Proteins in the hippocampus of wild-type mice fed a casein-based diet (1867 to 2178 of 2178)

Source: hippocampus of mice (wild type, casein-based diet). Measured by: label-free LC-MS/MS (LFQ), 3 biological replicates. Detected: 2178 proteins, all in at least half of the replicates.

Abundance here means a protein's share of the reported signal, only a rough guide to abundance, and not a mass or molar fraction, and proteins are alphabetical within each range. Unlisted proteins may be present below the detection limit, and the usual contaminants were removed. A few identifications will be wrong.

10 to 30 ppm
Abcd3; Abce1; Abhd6; Acot11; Adss1; Agfg2; Aip; Ajm1; Alad; Aldh1a1/Aldh1a7; Amer2; Anp32b; Ap1s1; Api5; Apmap; Arfgef2; Arhgap32; Arhgap35; Armc6; Arpp19; Arsb; Asns.
Atad1; Avl9; Bcas3; Begain; Bola2; Braf; Bri3bp; Brsk1; Brsk2; Bub3; Cacnb3; Capns1; Cbr4; Cd34; Chchd2; Chl1; Chmp5; Ciapin1; Cirbp; Cisd3; Cmas; Col4a2.
Comtd1; Copb2; Copz1; Cpne1; Creld1; Cryl1; Cstf2; Ctnna1; Cul1; Cul4a; Czib; Dbt; Dcps; Ddx3x/D1Pas1; Dip2b; Dnajb4; Dnajc8; Eci2; Efr3b; Eftud2; Eif2s2; Eif3c.
Eif3e; Eif3f; Eif3h; Eif4a3; Elavl3; Emc1; Erc1; Etf1; Faf2; Fah; Fam169a; Fam241b; Fgf12; Fmr1; Fyn; G3bp1; Gaa; Gabrb2; Gak; Gatd1; Gclc; Gclm.
Gfra2; Gmppb; Gnai3; Gstz1; Hdlbp; Hsd17b8; Htra2; Huwe1; Igsf21; Ildr2; Impdh2; Ipo9; Irgq; Isca2; Iscu; Isyna1; Jup; Kcna1/Kcna3; Khdrbs3; Kpna4; Lamc1; Lamtor1.
Lnpk; Luc7l2; Macrod2; Map1s; Map7d2; Mark1; Mccc2; Mcee; Mdp1; Mras; Mtfr1l; Mydgf; Nans; Ndel1/Nde1; Nectin1; Nif3l1; Nmral1; Nmt2; Nol3; Nop56; Nudcd3; Oga.
Osbp; Padi2; Pak2; Pam16; Pcnp; Pfas; Pgbd5; Pgrmc2; Pitpnc1; Plaa; Plch2; Pnp; Ppfia2; Ppp1r14a; Ppp1r21; Ppp2r2d; Ppp6c; Ppp6r2; Psd; Psmd14; Ptges2; Ptpn23.
Puf60; Ester hydrolase C11orf54 homolog (Q91V76); Rab11fip5; Rabggtb; Rabl6; Ranbp3; Rap1gap2; Reep2; Reps1; Rpl37; Ruvbl2; Sar1a; Sarnp; Sdcbp; Sdr39u1; Sez6l; Sez6l2; Sf3b1; Sh3bgrl2; Sh3glb1; Sipa1l1; Slc2a13.
Slc38a3; Slc44a2; Slirp; Smpd3; Snrnp200; Snrpb/Snrpn; Sord; Srpk2; Srsf10; Srsf5; Ssr4; Stk24; Stx6; Tbc1d10b; Tcea1; Tfrc; Tigar; Tmed9; Tmem126a; Tmod1; Tnc; Tnik.
Trap1; Trim9; Txnrd2; U2af2; Ube2i; Uggt1; Vbp1; Vps4a; Vps50; Vps52; Vps53; Wdr48; Wipi2; Xpo7.

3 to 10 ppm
Abhd16a; Acbd6; Acsl3; Adgrb3; Ado; Anp32e; Anxa3; Aplp1; Asphd2; Atg7; Atxn2; Bax; Bcam; Bcs1l; C1qa; Carhsp1; Carm1; Celf4; Cep170; Cep170b; Clcn3; Cmpk2; Copg1; Coq3.
Coro2a; Cpped1; Cpt1c; Denr; Dhrs4; Dhx15; Dkk3; Dnajb1; Dtna; Eif3g; Eif4g2; Emd; Exoc2; Fam114a2; Fbl; Gcdh; Gga1; Gldc; Gnpda1; Hsd17b11; Hspg2; Iqgap2; Iqsec3; Itgb8.
Kiaa1549; Lpgat1; Lrrc4b; Lsm14a; Lztfl1; Man2c1; Mapk8; Mboat7; Mcts1; Micu3; Mlst8; Ncoa5; Nploc4; Osbpl8; Pcbp3; Pdk3; Pgam5; Pitrm1; Plin3; Pmpca; Ppm1f; Ppm1g; Prodh; Prps2.
Ptrhd1; Rab39b; RO60; Rraga; Scyl2; Sec23ip; Slc25a31; Slc25a51; Slc27a1; Slc4a7; Snap29; Sqstm1; Ssbp1; Stk32c; Suclg2; Syne1; Taok1; Tbc1d17; Tfam; Timm22; Tm9sf2; Tomm40l; Tusc2; Uap1l1.
Ufd1; Urod; Vps45.

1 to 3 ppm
Ncln.